## Methylguanidine

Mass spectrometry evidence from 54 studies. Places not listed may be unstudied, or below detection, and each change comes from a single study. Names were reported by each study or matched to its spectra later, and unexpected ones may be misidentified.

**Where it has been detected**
- feces (Homo sapiens)	7 studies
- blood plasma (Homo sapiens)	6 studies
- blood plasma (Mus musculus)	4 studies
- feces (Mus musculus)	3 studies
- cecal contents (Mus musculus)	3 studies
- heart (Mus musculus)	3 studies
- blood serum (Mus musculus)	3 studies
- skeletal muscle (Bos taurus)	2 studies
- urine (Homo sapiens)	2 studies
- gastrocnemius muscle (Mus musculus)	2 studies
- hippocampus (Rattus norvegicus)	2 studies
- right ventricle (Rattus norvegicus)	2 studies
- blood plasma (Rattus norvegicus)	2 studies
- feces (microbial community with Homo sapiens)	2 studies
- milk (Capra hircus)	1 study
- mother bulb (Corydalis yanhusuo)	1 study
- son bulb (Corydalis yanhusuo)	1 study
- head (Drosophila melanogaster)	1 study
- cultured cells (Eggerthella lenta)	1 study
- cultured cells (Fusobacterium nucleatum)	1 study
- blood serum (Homo sapiens)	1 study
- liver (Homo sapiens)	1 study
- vitreous humor (Homo sapiens)	1 study
- IMR-90 cells (Homo sapiens)	1 study
- feces (Mus musculus with Bacteroides acidifaciens)	1 study
- feces (Mus musculus with Clostridia)	1 study
- feces (Mus musculus with Escherichia coli)	1 study
- cecal contents (Mus musculus with Clostridioides difficile)	1 study
- cecum (Mus musculus with Escherichia coli)	1 study
- cecum (Mus musculus)	1 study
- hypothalamus neurons (Mus musculus)	1 study
- cecal contents (Mus musculus with Eggerthella lenta)	1 study
- large intestine contents (Mus musculus)	1 study
- large intestine contents (Mus musculus with Eggerthella lenta)	1 study
- small intestine contents (Mus musculus)	1 study
- small intestine contents (Mus musculus with Eggerthella lenta)	1 study
- small intestine (Mus musculus)	1 study
- colon mucosa (Mus musculus)	1 study
- stomach contents (Mus musculus)	1 study
- proximal small intestine contents (Mus musculus)	1 study
- mid small intestine contents (Mus musculus)	1 study
- distal small intestine contents (Mus musculus)	1 study
- colon contents (Mus musculus)	1 study
- cerebral cortex (Mus musculus)	1 study
- CD4+ T cells (Mus musculus)	1 study
- cortex (Rattus norvegicus)	1 study
- hypothalamus (Rattus norvegicus)	1 study
- gastrocnemius muscle (Rattus norvegicus)	1 study
- skeletal muscle (vastus lateralis) (Rattus norvegicus)	1 study
- heart (Rattus norvegicus)	1 study
- kidney (Rattus norvegicus)	1 study
- adrenal gland (Rattus norvegicus)	1 study
- colon (Rattus norvegicus)	1 study
- spleen (Rattus norvegicus)	1 study
- ovary (Rattus norvegicus)	1 study
- lung (Rattus norvegicus)	1 study
- small intestine (Rattus norvegicus)	1 study
- liver (Rattus norvegicus)	1 study
- brown adipose tissue (Rattus norvegicus)	1 study
- white adipose tissue (Rattus norvegicus)	1 study
- vena cava (Rattus norvegicus)	1 study

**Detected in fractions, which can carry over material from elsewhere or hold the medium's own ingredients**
- cultured cells, culture medium (Eggerthella lenta)	1 study
- HT-29 cells, culture medium (Homo sapiens)	1 study
- Caco-2 cells, culture medium (Homo sapiens)	1 study
- cultured cells, culture medium (Veillonella parvula)	1 study
- reactor water, culture medium (microbial community)	1 study

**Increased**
- no added ammonium vs 3 g/L ammonium, both with 160 mg/L CTAB at high oxygen pressure — filtered water from membrane biofilm reactors degrading CTAB, composite and polypropylene membranes pooled — 2.2× (n=6)
- SC144 vs vehicle, both in monocrotaline rats — right ventricular free wall of adult male rats — 1.7× (n=10)
- borate preservative vs no preservative — mid-stream spot urine from adult volunteers — 2.6× (n=13)

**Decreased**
- high-fat diet vs chow diet — cardiac puncture plasma of male C57BL/6J mice — 10× (n=8)
- high-fat diet vs chow diet — portal vein plasma of male C57BL/6J mice — 14× (n=8)
- fasted vs fed in TgL mice after tamoxifen — serum of adult mice — 3.4× (n=4)
- 30 h after C. difficile challenge vs before challenge — cecal content of cefoperazone-treated adult C57BL/6 mice — 2× (n=7)
- amoxicillin vs vehicle — luminal contents of the colon of C57BL/6 mice — 1.7× (n=5)
- Escherichia coli colonization vs germ-free — feces of germ-free C57BL/6 mice — 4.9× (n=3)
- vegan diet vs omnivore diet — stool of healthy adult volunteers — 3.1× (n=8)
- CHCHD10 S59L/+ knock-in vs wild type — heart of symptomatic mice — 2.3× (n=12)
- maturity period vs expansion period — mother bulbs of field-grown Corydalis yanhusuo — 1.7× (n=3)
- monocrotaline with vehicle vs control — right ventricular free wall of adult male rats — 1.6× (n=10)